## TRIM67 proximity interactome (BioID) in cultured mouse embryonic cortical neurons

Cortical neurons from embryonic day 15.5 mice were cultured and infected with a herpes simplex virus vector expressing TRIM67 fused to the promiscuous biotin ligase BirA*. Control cultures received BirA* alone. After biotin labelling, biotinylated proteins were isolated with streptavidin beads. TRIM67 is a brain-enriched E3 ubiquitin ligase closely related to TRIM9 and is involved in neuronal morphogenesis; the bait lacks its RING domain, so the proteins it labels are not targeted for degradation.

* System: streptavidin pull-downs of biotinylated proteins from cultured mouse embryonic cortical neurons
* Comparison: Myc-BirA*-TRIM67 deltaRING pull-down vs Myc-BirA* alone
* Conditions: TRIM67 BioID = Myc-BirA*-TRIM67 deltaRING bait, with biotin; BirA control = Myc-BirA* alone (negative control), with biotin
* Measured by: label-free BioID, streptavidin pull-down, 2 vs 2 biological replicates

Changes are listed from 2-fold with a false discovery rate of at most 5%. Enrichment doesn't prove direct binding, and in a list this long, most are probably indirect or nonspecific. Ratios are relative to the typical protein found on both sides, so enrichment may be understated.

Of 1349 proteins tested, 165 were enriched.

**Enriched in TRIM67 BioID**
* Trim67 [290x, 2/2 agree]
* Kif1a [16x, 2/2 agree]
* Vdac1 [15x, 2/2 agree]
* Cep170b [15x, 2/2 agree]
* Vasp [12x, 2/2 agree]
* Phldb1 [9.9x, 2/2 agree]
* Plppr3 [9.8x, 2/2 agree]
* Enah [9.5x, 2/2 agree]
* U2af2 [9.3x, 2/2 agree]
* Evl [9.2x, 2/2 agree]
* Clip2 [9.2x, 2/2 agree]
* Cep131 [9.1x, 2/2 agree]
* Cnksr2 [7.2x, 2/2 agree]
* Cep97 [6.4x, 2/2 agree]
* Znf598 [6.4x, 2/2 agree]
* R3hdm2 [6.4x, 2/2 agree]
* Ppfia3 [6.2x, 2/2 agree]
* Ctnnd2 [6.1x, 2/2 agree]
* Tax1bp1 [6x, 2/2 agree]
* Arhgap39 [5.9x, 2/2 agree]
* Arrb2 [5.7x, 2/2 agree]
* Ppfia2 [5.7x, 2/2 agree]
* U2af1 [5.5x, 2/2 agree]
* Syngap1 [5.1x, 2/2 agree]
* Dlg4 [5x, 2/2 agree]
* Smg7 [4.9x, 2/2 agree]
* Tnik [4.6x, 2/2 agree]
* Tab1 [4.6x, 2/2 agree]
* Pex5 [4.5x, 2/2 agree]
* Kalrn [4.3x, 2/2 agree]
* Tnrc6c [4.3x, 2/2 agree]
* Smg6 [4.2x, 2/2 agree]
* Gpsm1 [4.1x, 2/2 agree]
* Sipa1l3 [4x, 2/2 agree]
* Coro1a [4x, 2/2 agree]
* Luzp1 [4x, 2/2 agree]
* Unk [3.8x, 2/2 agree]
* Srgap1 [3.8x, 2/2 agree]
* Tanc2 [3.8x, 2/2 agree]
* Pcm1 [3.8x, 2/2 agree]
* Cpeb4 [3.7x, 2/2 agree]
* Grip1 [3.7x, 2/2 agree]
* Srcin1 [3.7x, 2/2 agree]
* Rpl12 [3.6x, 2/2 agree]
* Ywhae [3.6x, 2/2 agree]
* Sorbs1 [3.5x, 2/2 agree]
* Tmod3 [3.5x, 2/2 agree]
* Vps52 [3.4x, 2/2 agree]
* Pum1 [3.4x, 2/2 agree]
* Pxn [3.4x, 2/2 agree]
* Wwc1 [3.3x, 2/2 agree]
* Map3k7 [3.3x, 2/2 agree]
* Ythdf1 [3.2x, 2/2 agree]
* Mink1 [3.2x, 2/2 agree]
* Ppp6r1 [3.2x, 2/2 agree]
* Snap47 [3.1x, 2/2 agree]
* Map4k3 [3x, 2/2 agree]
* Rpap3 [3x, 2/2 agree]
* Sorbs2 [3x, 2/2 agree]
* Dip2b [3x, 2/2 agree]
* Dlg3 [3x, 2/2 agree]
* Tab3 [2.9x, 2/2 agree]
* Cblb [2.9x, 2/2 agree]
* Pak5 [2.9x, 2/2 agree]
* Agap1 [2.8x, 2/2 agree]
* Wwc2 [2.8x, 2/2 agree]
* Dab2ip [2.8x, 2/2 agree]
* Erc2 [2.8x, 2/2 agree]
* Cyld [2.7x, 2/2 agree]
* Rps11 [2.7x, 2/2 agree]
* Rnpep [2.7x, 2/2 agree]
* Gigyf1 [2.7x, 2/2 agree]
* Prrc2b [2.6x, 2/2 agree]
* Rc3h2 [2.6x, 2/2 agree]
* Smu1 [2.6x, 2/2 agree]
* Dip2a [2.6x, 2/2 agree]
* Fbxo30 [2.6x, 2/2 agree]
* Tp53bp2 [2.6x, 2/2 agree]
* Dctn5 [2.6x, 2/2 agree]
* Tubb5 [2.6x, 2/2 agree]
* Tdrd3 [2.6x, 2/2 agree]
* Sipa1l2 [2.5x, 2/2 agree]
* Lpp [2.5x, 2/2 agree]
* Wdr18 [2.5x, 2/2 agree]
* Ablim1 [2.5x, 2/2 agree]
* Tnrc6b [2.5x, 2/2 agree]
* Gnb2 [2.5x, 2/2 agree]
* Idh2 [2.5x, 2/2 agree]
* Camsap1 [2.4x, 2/2 agree]
* Mex3d [2.4x, 2/2 agree]
* Tubb2a [2.4x, 2/2 agree]
* Fabp7 [2.4x, 2/2 agree]
* Ythdf3 [2.4x, 2/2 agree]
* Dcp1a [2.4x, 2/2 agree]
* Ptk2 [2.4x, 2/2 agree]
* Dnaja1 [2.4x, 2/2 agree]
* Mtco2 [2.4x, 2/2 agree]
* Pacs1 [2.4x, 2/2 agree]
* Ywhaz [2.4x, 2/2 agree]
* Nploc4 [2.3x, 2/2 agree]
* Nav1 [2.3x, 2/2 agree]
* Pih1d1 [2.3x, 2/2 agree]
* Fam193a [2.3x, 2/2 agree]
* Acadsb [2.3x, 2/2 agree]
* Ddx6 [2.3x, 2/2 agree]
* Ubap2l [2.3x, 2/2 agree]
* Sipa1l1 [2.3x, 2/2 agree]
* Ubap1 [2.3x, 2/2 agree]
* Cyth2 [2.3x, 2/2 agree]
* Top3b [2.3x, 2/2 agree]
* Tmx2 [2.3x, 2/2 agree]
* Rps9 [2.3x, 2/2 agree]
* Ran/Rasl2-9 [2.3x, 2/2 agree]
* Erc1 [2.3x, 2/2 agree]
* Morn4 [2.2x, 2/2 agree]
* Pikfyve [2.2x, 2/2 agree]
* Ppp6r2 [2.2x, 2/2 agree]
* Eif4enif1 [2.2x, 2/2 agree]
* Ythdf2 [2.2x, 2/2 agree]
* Rps16 [2.2x, 2/2 agree]
* Rpl28 [2.2x, 2/2 agree]
* Eif4g2 [2.2x, 2/2 agree]
* Cds2 [2.2x, 2/2 agree]
* Itpa [2.2x, 2/2 agree]
* Rpl38 [2.2x, 2/2 agree]
* Hnrnpa0 [2.2x, 2/2 agree]
* Rras2/Rras [2.2x, 2/2 agree]
* Sdha [2.2x, 2/2 agree]
* Ppp1ca [2.2x, 2/2 agree]
* Rpl15 [2.2x, 2/2 agree]
* Gsk3b [2.2x, 2/2 agree]
* Slc25a5 [2.2x, 2/2 agree]
* Hdac6 [2.2x, 2/2 agree]
* Plekha6 [2.2x, 2/2 agree]
* Tsg101 [2.2x, 2/2 agree]
* Eif2s3x/Eif2s3y [2.2x, 2/2 agree]
* Bcr [2.2x, 2/2 agree]
* Ccdc85c [2.2x, 2/2 agree]
* Rpl8 [2.2x, 2/2 agree]
* Map4k4 [2.1x, 2/2 agree]
* Mtch1 [2.1x, 2/2 agree]
* Hadha [2.1x, 2/2 agree]
* Dlgap4 [2.1x, 2/2 agree]
* Sh3pxd2b [2.1x, 2/2 agree]
* Naa10/Naa11 [2.1x, 2/2 agree]
* Ddx3x/D1Pas1 [2.1x, 2/2 agree]
* Rbsn [2.1x, 2/2 agree]
* Plaa [2.1x, 2/2 agree]
* Cad [2.1x, 2/2 agree]
* Bicd2 [2.1x, 2/2 agree]
* Hsdl1 [2.1x, 2/2 agree]
* Dcp1b [2.1x, 2/2 agree]
* Rpl3 [2.1x, 2/2 agree]
* Nck2 [2.1x, 2/2 agree]
* Ctnnd1 [2.1x, 2/2 agree]
* Rpl9 [2x, 2/2 agree]
* Cope [2x, 2/2 agree]
* Ap2s1 [2x, 2/2 agree]
* Sfxn1 [2x, 2/2 agree]
* Mcm5 [2x, 2/2 agree]
* Kif2a [2x, 2/2 agree]
* Limd1 [2x, 2/2 agree]
* Eif2s1 [2x, 2/2 agree]
* Vdac3 [2x, 2/2 agree]
* Fscn1 [2x, 2/2 agree]

The enriched proteins include the Ena/VASP actin regulators (Vasp, Enah, Evl), the axonal kinesin Kif1a, and synaptic scaffolds such as liprins (Ppfia2, Ppfia3), Dlg4 and Syngap1. Less expected hits include the splicing factors U2af2 and U2af1 and the mitochondrial channel Vdac1, and these may reflect nonspecific labelling. Enrichment in BioID reflects proximity to the bait, not necessarily direct binding.